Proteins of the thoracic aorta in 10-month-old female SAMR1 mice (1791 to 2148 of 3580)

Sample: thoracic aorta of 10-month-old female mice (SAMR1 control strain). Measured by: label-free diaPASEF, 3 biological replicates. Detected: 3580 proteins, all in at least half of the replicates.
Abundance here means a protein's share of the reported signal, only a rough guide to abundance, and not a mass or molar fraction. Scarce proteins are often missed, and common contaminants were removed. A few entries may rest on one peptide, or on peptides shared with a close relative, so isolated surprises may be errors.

gene	protein_id	protein_name	abundance (ppm)
Ddi2	A2ADY9	Protein DDI1 homolog 2	19
Cplx1/Cplx2	P63040	Complexin-1	19
Lima1	Q9ERG0	LIM domain and actin-binding protein 1	19
Ensa	P60840	Alpha-endosulfine	19
Nudt5	Q9JKX6	ADP-sugar pyrophosphatase	19
Eif4a2	P10630	Eukaryotic initiation factor 4A-II	19
Ppp3r1	Q63810	Calcineurin subunit B type 1	19
Cbr4	Q91VT4	3-oxoacyl-[acyl-carrier-protein] reductase	19
Sec14l2	Q99J08	SEC14-like protein 2	19
Wasf2	Q8BH43	Actin-binding protein WASF2	19
Ptgfrn	Q9WV91	Prostaglandin F2 receptor negative regulator	19
Wbp2	P97765	WW domain-binding protein 2	18
Snx1	Q9WV80	Sorting nexin-1	18
Ces1f	Q91WU0	Carboxylesterase 1F	18
Aldh5a1	Q8BWF0	Succinate-semialdehyde dehydrogenase, mitochondrial	18
Atp6v1g1	Q9CR51	V-type proton ATPase subunit G 1	18
Serpina1d	Q00897	Alpha-1-antitrypsin 1-4	18
Tsnax	Q9QZE7	Translin-associated protein X	18
Atl2	Q6PA06	Atlastin-2	18
Pycr3	Q9DCC4	Pyrroline-5-carboxylate reductase 3	18
Snrpe	P62305	Small nuclear ribonucleoprotein E	18
Rpl21	O09167	Large ribosomal subunit protein eL21	18
Dhx15	O35286	ATP-dependent RNA helicase DHX15	18
Vps4b	P46467	Vacuolar protein sorting-associated protein 4B	18
Nenf	Q9CQ45	Neudesin	18
Acsl5	Q8JZR0	Long-chain-fatty-acid--CoA ligase 5	18
Ddx6	P54823	Probable ATP-dependent RNA helicase DDX6	18
Man2c1	Q91W89	Alpha-mannosidase 2C1	18
Camk1	Q91YS8	Calcium/calmodulin-dependent protein kinase type 1	18
Osbp	Q3B7Z2	Oxysterol-binding protein 1	18
Pgm2	Q7TSV4	Phosphopentomutase	18
Trappc3	O55013	Trafficking protein particle complex subunit 3	18
Sh3glb1	Q9JK48	Endophilin-B1	18
Txndc12	Q9CQU0	Thioredoxin domain-containing protein 12	18
Lgals9	O08573	Galectin-9	18
Nit2	Q9JHW2	Omega-amidase NIT2	18
Gsto1	O09131	Glutathione S-transferase omega-1	18
Plod3	Q9R0E1	Multifunctional procollagen lysine hydroxylase and glycosyltransferase LH3	18
Hint3	Q9CPS6	Adenosine 5'-monophosphoramidase HINT3	18
Spag9	Q58A65	C-Jun-amino-terminal kinase-interacting protein 4	18
Chdh	Q8BJ64	Choline dehydrogenase, mitochondrial	18
Qki	Q9QYS9	KH domain-containing RNA-binding protein QKI	18
Stub1	Q9WUD1	E3 ubiquitin-protein ligase CHIP	18
Rps17	P63276	Small ribosomal subunit protein eS17	18
Eif5b	Q05D44	Eukaryotic translation initiation factor 5B	18
Tpd52	Q62393	Tumor protein D52	18
Tra2b	P62996	Transformer-2 protein homolog beta	18
Sec61g	P60060	Protein transport protein Sec61 subunit gamma	18
Rida	P52760	2-iminobutanoate/2-iminopropanoate deaminase	18
Snrnp70	Q62376	U1 small nuclear ribonucleoprotein 70 kDa	18
Ncln	Q8VCM8	BOS complex subunit NCLN	18
Ugt1a9/Ugt1a7	Q62452	UDP-glucuronosyltransferase 1A9	18
Smpdl3b	P58242	Acid sphingomyelinase-like phosphodiesterase 3b	18
Prps1	Q9D7G0	Ribose-phosphate pyrophosphokinase 1	18
Stxbp3	Q60770	Syntaxin-binding protein 3	18
Crk	Q64010	Adapter molecule crk	18
Galk1	Q9R0N0	Galactokinase	18
Ufm1	P61961	Ubiquitin-fold modifier 1	17
Ilf3	Q9Z1X4	Interleukin enhancer-binding factor 3	17
Ldhd	Q7TNG8	Probable D-lactate dehydrogenase, mitochondrial	17
Mtnd1	P03888	NADH-ubiquinone oxidoreductase chain 1	17
Serpinb1a	Q9D154	Leukocyte elastase inhibitor A	17
Clpx	Q9JHS4	ATP-dependent clpX-like chaperone, mitochondrial	17
Aldh3a1	P47739	Aldehyde dehydrogenase, dimeric NADP-preferring	17
Pdia5	Q921X9	Protein disulfide-isomerase A5	17
Nf2	P46662	Merlin	17
Eif3d	O70194	Eukaryotic translation initiation factor 3 subunit D	17
Afm	O89020	Afamin	17
Ppil1	Q9D0W5	Peptidyl-prolyl cis-trans isomerase-like 1	17
Nomo1	Q6GQT9	BOS complex subunit NOMO1	17
Naga	Q9QWR8	Alpha-N-acetylgalactosaminidase	17
Arpp19	P56212	cAMP-regulated phosphoprotein 19	17
Slc14a1	Q8VHL0	Urea transporter 1	17
Snrpd2	P62317	Small nuclear ribonucleoprotein Sm D2	17
Map1lc3a	Q91VR7	Microtubule-associated protein 1 light chain 3 alpha	17
Abat	P61922	4-aminobutyrate aminotransferase, mitochondrial	17
H2ac21	Q64522	Histone H2A type 2-B	17
Ppp1cc	P63087	Serine/threonine-protein phosphatase PP1-gamma catalytic subunit	17
Mbp	P04370	Myelin basic protein	17
M6pr	P24668	Cation-dependent mannose-6-phosphate receptor	17
Fermt3	Q8K1B8	Fermitin family homolog 3	17
Rpl24	Q8BP67	Large ribosomal subunit protein eL24	17
Cd63	P41731	CD63 antigen	17
Snx5	Q9D8U8	Sorting nexin-5	17
Fahd1	Q8R0F8	Oxaloacetate tautomerase FAHD1, mitochondrial	17
Cdh5	P55284	Cadherin-5	17
Uap1l1	Q3TW96	UDP-N-acetylhexosamine pyrophosphorylase-like protein 1	17
Ide	Q9JHR7	Insulin-degrading enzyme	17
Ppp1r2	Q9DCL8	Protein phosphatase inhibitor 2	17
Ablim1	Q8K4G5	Actin-binding LIM protein 1	17
Itga6	Q61739	Integrin alpha-6	17
Arpin	Q9D0A3	Arpin	17
Nhlrc2	Q8BZW8	NHL repeat-containing protein 2	17
Ipo7	Q9EPL8	Importin-7	17
Ethe1	Q9DCM0	Persulfide dioxygenase ETHE1, mitochondrial	17
Rtn4ip1	Q924D0	NAD(P)H oxidoreductase RTN4IP1, mitochondrial	17
Rexo2	Q9D8S4	Oligoribonuclease, mitochondrial	17
Stx4	P70452	Syntaxin-4	17
Prpf19	Q99KP6	Pre-mRNA-processing factor 19	17
Clip1	Q922J3	CAP-Gly domain-containing linker protein 1	17
Pdk3	Q922H2	[Pyruvate dehydrogenase (acetyl-transferring)] kinase isozyme 3, mitochondrial	17
Eftud2	O08810	116 kDa U5 small nuclear ribonucleoprotein component	17
Cnih4	Q9CX13	Protein cornichon homolog 4	17
Gfap	P03995	Glial fibrillary acidic protein	17
Lcp1	Q61233	Plastin-2	16
Ptbp3	Q8BHD7	Polypyrimidine tract-binding protein 3	16
Wdfy1	E9Q4P1	WD repeat and FYVE domain-containing protein 1	16
Nae1	Q8VBW6	NEDD8-activating enzyme E1 regulatory subunit	16
Tomm22	Q9CPQ3	Mitochondrial import receptor subunit TOM22 homolog	16
Ncstn	P57716	Nicastrin	16
G3bp2	P97379	Ras GTPase-activating protein-binding protein 2	16
Inhca	Q9DBD0	Inhibitor of carbonic anhydrase	16
Hm13	Q9D8V0	Signal peptide peptidase	16
Casp3	P70677	Caspase-3	16
Thop1	Q8C1A5	Thimet oligopeptidase	16
Pspc1	Q8R326	Paraspeckle component 1	16
Tubb2b	Q9CWF2	Tubulin beta-2B chain	16
Atad1	Q9D5T0	Outer mitochondrial transmembrane helix translocase	16
Pts	Q9R1Z7	6-pyruvoyl tetrahydrobiopterin synthase	16
Acsm3	Q3UNX5	Acyl-coenzyme A synthetase ACSM3, mitochondrial	16
Akr7a2	Q8CG76	Aflatoxin B1 aldehyde reductase member 2	16
Erap1	Q9EQH2	Endoplasmic reticulum aminopeptidase 1	16
Map3k20	Q9ESL4	Mitogen-activated protein kinase kinase kinase 20	16
Fkbp3	Q62446	Peptidyl-prolyl cis-trans isomerase FKBP3	16
Sumo2	P61957	Small ubiquitin-related modifier 2	16
Gnai3	Q9DC51	Guanine nucleotide-binding protein G(i) subunit alpha-3	16
Nek9	Q8K1R7	Serine/threonine-protein kinase Nek9	16
Arfip1	G5E8V9	Arfaptin-1	16
P18528	P18528	Ig heavy chain V region 6.96	16
Snap23	O09044	Synaptosomal-associated protein 23	16
Mlycd	Q99J39	Malonyl-CoA decarboxylase, mitochondrial	16
Uchl3	Q9JKB1	Ubiquitin carboxyl-terminal hydrolase isozyme L3	16
Coq3	Q8BMS4	Ubiquinone biosynthesis O-methyltransferase, mitochondrial	16
Oxsr1	Q6P9R2	Serine/threonine-protein kinase OSR1	16
Plaa	P27612	Phospholipase A-2-activating protein	16
Cept1	Q8BGS7	Choline/ethanolaminephosphotransferase 1	16
Metap2	O08663	Methionine aminopeptidase 2	16
Lsm6	P62313	U6 snRNA-associated Sm-like protein LSm6	16
Serping1	P97290	Plasma protease C1 inhibitor	16
Snta1	Q61234	Alpha-1-syntrophin	16
Lars1	Q8BMJ2	Leucine--tRNA ligase, cytoplasmic	16
P01636	P01636	Ig kappa chain V-V region MOPC 149	16
Cenpv	Q9CXS4	Centromere protein V	16
Jph2	Q9ET78	Junctophilin-2	16
Camk2g	Q923T9	Calcium/calmodulin-dependent protein kinase type II subunit gamma	16
Adcy5	P84309	Adenylate cyclase type 5	16
Nqo2	Q9JI75	Ribosyldihydronicotinamide dehydrogenase [quinone]	16
Skp1	Q9WTX5	S-phase kinase-associated protein 1	16
Cops5	O35864	COP9 signalosome complex subunit 5	16
Rpl30	P62889	Large ribosomal subunit protein eL30	16
G3bp1	P97855	Ras GTPase-activating protein-binding protein 1	16
Strn3	Q9ERG2	Striatin-3	16
Tmem11	Q8BK08	Transmembrane protein 11, mitochondrial	15
Otc	P11725	Ornithine transcarbamylase, mitochondrial	15
Sun1	Q9D666	SUN domain-containing protein 1	15
Cpn2	Q9DBB9	Carboxypeptidase N subunit 2	15
Ppp2r5a	Q6PD03	Serine/threonine-protein phosphatase 2A 56 kDa regulatory subunit alpha isoform	15
Asah1	Q9WV54	Acid ceramidase	15
Trim47	Q8C0E3	E3 ubiquitin-protein ligase TRIM47	15
Timm23	Q9WTQ8	Mitochondrial import inner membrane translocase subunit Tim23	15
Ubr5	Q80TP3	E3 ubiquitin-protein ligase UBR5	15
Axl	Q00993	Tyrosine-protein kinase receptor UFO	15
Pdxdc1	Q99K01	Pyridoxal-dependent decarboxylase domain-containing protein 1	15
Endog	O08600	Endonuclease G, mitochondrial	15
Cops7a	Q9CZ04	COP9 signalosome complex subunit 7a	15
Septin6	Q9R1T4	Septin-6	15
Rpl32	P62911	Large ribosomal subunit protein eL32	15
Fam114a1	Q9D281	Protein Noxp20	15
Npepl1	Q6NSR8	Probable aminopeptidase NPEPL1	15
Ctsa	P16675	Lysosomal protective protein	15
Dnajb2	Q9QYI5	DnaJ homolog subfamily B member 2	15
Dpm1	O70152	Dolichol-phosphate mannosyltransferase subunit 1	15
Pip4k2a	O70172	Phosphatidylinositol 5-phosphate 4-kinase type-2 alpha	15
Snrnp200	Q6P4T2	U5 small nuclear ribonucleoprotein 200 kDa helicase	15
Svil	Q8K4L3	Supervillin	15
Hprt1	P00493	Hypoxanthine-guanine phosphoribosyltransferase	15
Prpsap1	Q9D0M1	Phosphoribosyl pyrophosphate synthase-associated protein 1	15
Sugt1	Q9CX34	Protein SGT1 homolog	15
Abcb8	Q9CXJ4	Mitochondrial potassium channel ATP-binding subunit	15
Colgalt1	Q8K297	Procollagen galactosyltransferase 1	15
Stt3b	Q3TDQ1	Dolichyl-diphosphooligosaccharide--protein glycosyltransferase subunit STT3B	15
Snu13	Q9D0T1	NHP2-like protein 1	15
Mprip	P97434	Myosin phosphatase Rho-interacting protein	15
Ube2m	P61082	NEDD8-conjugating enzyme Ubc12	15
Tubg1/Tubg2	P83887	Tubulin gamma-1 chain	15
Kank3	Q9Z1P7	KN motif and ankyrin repeat domain-containing protein 3	15
Lin7c	O88952	Protein lin-7 homolog C	15
Wnk1	P83741	Serine/threonine-protein kinase WNK1	15
Scrn3	Q3TMH2	Secernin-3	15
Csnk2b	P67871	Casein kinase II subunit beta	15
Cd5l	Q9QWK4	CD5 antigen-like	15
Mcfd2	Q8K5B2	Multiple coagulation factor deficiency protein 2 homolog	15
Kpna3	O35344	Importin subunit alpha-4	15
Myadm	O35682	Myeloid-associated differentiation marker	15
Upf1	Q9EPU0	Regulator of nonsense transcripts 1	15
Tapbp	Q9R233	Tapasin	15
Mavs	Q8VCF0	Mitochondrial antiviral-signaling protein	14
Prkag1	O54950	5'-AMP-activated protein kinase subunit gamma-1	14
Erc1	Q99MI1	ELKS/Rab6-interacting/CAST family member 1	14
Krt8	P11679	Keratin, type II cytoskeletal 8	14
Prps2	Q9CS42	Ribose-phosphate pyrophosphokinase 2	14
Ykt6	Q9CQW1	Synaptobrevin homolog YKT6	14
Dnaja3	Q99M87	DnaJ homolog subfamily A member 3, mitochondrial	14
Nucb2	P81117	Nucleobindin-2	14
Mrpl46	Q9EQI8	Large ribosomal subunit protein mL46	14
Rabif	Q91X96	Guanine nucleotide exchange factor MSS4	14
Ckap5	A2AGT5	Cytoskeleton-associated protein 5	14
Rarres2	Q9DD06	Retinoic acid receptor responder protein 2	14
Dhrs4	Q99LB2	Dehydrogenase/reductase SDR family member 4	14
Tjp1	P39447	Tight junction protein 1	14
Ybx1	P62960	Y-box-binding protein 1	14
Cops2	P61202	COP9 signalosome complex subunit 2	14
Plcb3	P51432	1-phosphatidylinositol 4,5-bisphosphate phosphodiesterase beta-3	14
Sardh	Q99LB7	Sarcosine dehydrogenase, mitochondrial	14
Gsta4	P24472	Glutathione S-transferase A4	14
Npr1	P18293	Atrial natriuretic peptide receptor 1	14
Dap	Q91XC8	Death-associated protein 1	14
Caprin1	Q60865	Caprin-1	14
Icam1	P13597	Intercellular adhesion molecule 1	14
Pfdn6	Q03958	Prefoldin subunit 6	14
Farsa	Q8C0C7	Phenylalanine--tRNA ligase alpha subunit	14
Nrdc	Q8BHG1	Nardilysin	14
Gcn1	E9PVA8	Stalled ribosome sensor GCN1	14
Ero1a	Q8R180	ERO1-like protein alpha	14
Arhgef1	Q61210	Rho guanine nucleotide exchange factor 1	14
Tpr	F6ZDS4	Nucleoprotein TPR	14
Mob4	Q6PEB6	MOB-like protein phocein	14
Preb	Q9WUQ2	Guanine nucleotide-exchange factor SEC12	14
Agk	Q9ESW4	Acylglycerol kinase, mitochondrial	14
Eps15l1	Q60902	Epidermal growth factor receptor substrate 15-like 1	14
Edf1	Q9JMG1	Endothelial differentiation-related factor 1	14
Myg1	Q9JK81	MYG1 exonuclease	14
Pam16	Q9CQV1	Mitochondrial import inner membrane translocase subunit TIM16	14
Aldh1l2	Q8K009	Mitochondrial 10-formyltetrahydrofolate dehydrogenase	14
Rbp4	Q00724	Retinol-binding protein 4	14
Sec61a1	P61620	Protein transport protein Sec61 subunit alpha isoform 1	14
Trip6	Q9Z1Y4	Thyroid receptor-interacting protein 6	14
Pdlim2	Q8R1G6	PDZ and LIM domain protein 2	14
Mrc1	Q61830	Macrophage mannose receptor 1	14
Isoc1	Q91V64	Isochorismatase domain-containing protein 1	14
Atp6v0a1	Q9Z1G4	V-type proton ATPase 116 kDa subunit a 1	14
Prkar2a	P12367	cAMP-dependent protein kinase type II-alpha regulatory subunit	14
Emc6	Q9CQW0	ER membrane protein complex subunit 6	14
Rpl36a	P83882	Large ribosomal subunit protein eL42	14
Gsk3b	Q9WV60	Glycogen synthase kinase-3 beta	14
Surf1	P09925	Surfeit locus protein 1	14
Pfn2	Q9JJV2	Profilin-2	14
Masp2	Q91WP0	Mannan-binding lectin serine protease 2	14
Hnrnpa0	Q9CX86	Heterogeneous nuclear ribonucleoprotein A0	14
Eif3j1/Eif3j2	Q3UGC7	Eukaryotic translation initiation factor 3 subunit J-A	13
Acad11	Q80XL6	Acyl-CoA dehydrogenase family member 11	13
Eif4ebp1	Q60876	Eukaryotic translation initiation factor 4E-binding protein 1	13
Apex1	P28352	DNA repair nuclease/redox regulator APEX1	13
Cul3	Q9JLV5	Cullin-3	13
Mars1	Q68FL6	Methionine--tRNA ligase, cytoplasmic	13
Gstt2	Q61133	Glutathione S-transferase theta-2	13
Emp3	O35912	Epithelial membrane protein 3	13
Tsg101	Q61187	Tumor susceptibility gene 101 protein	13
Isca2	Q9DCB8	Iron-sulfur cluster assembly 2 homolog, mitochondrial	13
Xirp1	O70373	Xin actin-binding repeat-containing protein 1	13
Lclat1	Q3UN02	Lysocardiolipin acyltransferase 1	13
Fkbp10	Q61576	Peptidyl-prolyl cis-trans isomerase FKBP10	13
Col5a1	O88207	Collagen alpha-1(V) chain	13
Acbd3	Q8BMP6	Golgi resident protein GCP60	13
Gpx8	Q9D7B7	Probable glutathione peroxidase 8	13
Nefl	P08551	Neurofilament light polypeptide	13
Tnni3	P48787	Troponin I, cardiac muscle	13
Stam	P70297	Signal transducing adapter molecule 1	13
Tmed3	Q78IS1	Transmembrane emp24 domain-containing protein 3	13
Rbfox2/Rbfox1	Q8BP71	RNA binding protein fox-1 homolog 2	13
Urod	P70697	Uroporphyrinogen decarboxylase	13
Cotl1	Q9CQI6	Coactosin-like protein	13
P01878	P01878	Ig alpha chain C region	13
Armc10	Q9D0L7	Armadillo repeat-containing protein 10	13
Fxn	O35943	Frataxin, mitochondrial	13
Diaph1	O08808	Protein diaphanous homolog 1	13
Fech	P22315	Ferrochelatase, mitochondrial	13
Scpep1	Q920A5	Retinoid-inducible serine carboxypeptidase	13
Tax1bp3	Q9DBG9	Tax1-binding protein 3	13
Lrrc47	Q505F5	Leucine-rich repeat-containing protein 47	13
Bmp1	P98063	Bone morphogenetic protein 1	13
Myl3	P09542	Myosin light chain 3	13
Ago1	Q8CJG1	Protein argonaute-1	13
Srl	Q7TQ48	Sarcalumenin	13
Oxnad1	Q8VE38	Oxidoreductase NAD-binding domain-containing protein 1	13
Mob2	Q8VI63	MOB kinase activator 2	13
Luc7l2	Q7TNC4	Putative RNA-binding protein Luc7-like 2	13
Adsl	P54822	Adenylosuccinate lyase	13
Twf2	Q9Z0P5	Twinfilin-2	13
Sec23ip	Q6NZC7	SEC23-interacting protein	13
Hsd17b11	Q9EQ06	Estradiol 17-beta-dehydrogenase 11	13
Cops3	O88543	COP9 signalosome complex subunit 3	13
Pabpn1	Q8CCS6	Polyadenylate-binding protein 2	13
Zc2hc1a	Q8BJH1	Zinc finger C2HC domain-containing protein 1A	13
Git1	Q68FF6	ARF GTPase-activating protein GIT1	13
Exoc4	O35382	Exocyst complex component 4	13
Rps29	P62274	Small ribosomal subunit protein uS14	13
Tfam	P40630	Transcription factor A, mitochondrial	13
Azgp1	Q64726	Zinc-alpha-2-glycoprotein	13
Lyrm4	Q8K215	LYR motif-containing protein 4	13
Cars1	Q9ER72	Cysteine--tRNA ligase, cytoplasmic	13
Rrad	O88667	GTP-binding protein RAD	13
Poglut3	G5E897	Protein O-glucosyltransferase 3	13
Mrpl41	Q9CQN7	Large ribosomal subunit protein mL41	13
Bola1	Q9D8S9	BolA-like protein 1	13
Arhgdib	Q61599	Rho GDP-dissociation inhibitor 2	13
Ubxn6	Q99PL6	UBX domain-containing protein 6	13
Usp4	P35123	Ubiquitin carboxyl-terminal hydrolase 4	13
Pbdc1	Q9D0B6	Protein PBDC1	12
Cul2	Q9D4H8	Cullin-2	12
Ptpra	P18052	Receptor-type tyrosine-protein phosphatase alpha	12
Gmds	Q8K0C9	GDP-mannose 4,6 dehydratase	12
Baz1b	Q9Z277	Tyrosine-protein kinase BAZ1B	12
Nudt16	Q6P3D0	U8 snoRNA-decapping enzyme	12
Pex19	Q8VCI5	Peroxisomal biogenesis factor 19	12
Rpl34	Q9D1R9	Large ribosomal subunit protein eL34	12
Gyg1	Q9R062	Glycogenin-1	12
Ahcyl1	Q80SW1	S-adenosylhomocysteine hydrolase-like protein 1	12
Hexb	P20060	Beta-hexosaminidase subunit beta	12
Dapk3	O54784	Death-associated protein kinase 3	12
Hsbp1	Q9CQZ1	Heat shock factor-binding protein 1	12
Atp6v1c1	Q9Z1G3	V-type proton ATPase subunit C 1	12
P01630	P01630	Ig kappa chain V-II region 7S34.1	12
Abi1	Q8CBW3	Abl interactor 1	12
Nolc1	E9Q5C9	Nucleolar and coiled-body phosphoprotein 1	12
Sf3a3	Q9D554	Splicing factor 3A subunit 3	12
Nagk	Q9QZ08	N-acetyl-D-glucosamine kinase	12
Fmo5	P97872	Flavin-containing monooxygenase 5	12
Trip12	G5E870	E3 ubiquitin-protein ligase TRIP12	12
Rmnd1	Q8CI78	Required for meiotic nuclear division protein 1 homolog	12
Slk	O54988	STE20-like serine/threonine-protein kinase	12
Fgl2	P12804	Fibroleukin	12
Yme1l1	O88967	ATP-dependent zinc metalloprotease YME1L1	12
Ppp5c	Q60676	Serine/threonine-protein phosphatase 5	12
Gart	Q64737	Trifunctional purine biosynthetic protein adenosine-3	12
Gstt3	Q99L20	Glutathione S-transferase theta-3	12
Drg2	Q9QXB9	Developmentally-regulated GTP-binding protein 2	12
Acaa1b	Q8VCH0	3-ketoacyl-CoA thiolase B, peroxisomal	12
L2hgdh	Q91YP0	L-2-hydroxyglutarate dehydrogenase, mitochondrial	12
Src	P05480	Proto-oncogene tyrosine-protein kinase Src	12
Limd1	Q9QXD8	LIM domain-containing protein 1	12
Il1rap	Q61730	Interleukin-1 receptor accessory protein	12
Pea15	Q62048	Astrocytic phosphoprotein PEA-15	12
Dap3	Q9ER88	Small ribosomal subunit protein mS29	12
Fcho2	Q3UQN2	F-BAR domain only protein 2	12
Pin1	Q9QUR7	Peptidyl-prolyl cis-trans isomerase NIMA-interacting 1	12
Ccdc9	Q8VC31	Coiled-coil domain-containing protein 9	12
Fam136a	Q9CR98	Protein FAM136A	12
Brox	Q8K2Q7	BRO1 domain-containing protein BROX	12
Acyp1	P56376	Acylphosphatase-1	12
Rab4b	Q91ZR1	Ras-related protein Rab-4B	12
Srpx2	Q8R054	Sushi repeat-containing protein SRPX2	12
Sf3b3	Q921M3	Splicing factor 3B subunit 3	12
Cggbp1	Q8BHG9	CGG triplet repeat-binding protein 1	12
Acot7	Q91V12	Cytosolic acyl coenzyme A thioester hydrolase	12
Nudt21	Q9CQF3	Cleavage and polyadenylation specificity factor subunit 5	12
Gulp1	Q8K2A1	PTB domain-containing engulfment adapter protein 1	12
Slc2a1	P17809	Solute carrier family 2, facilitated glucose transporter member 1	12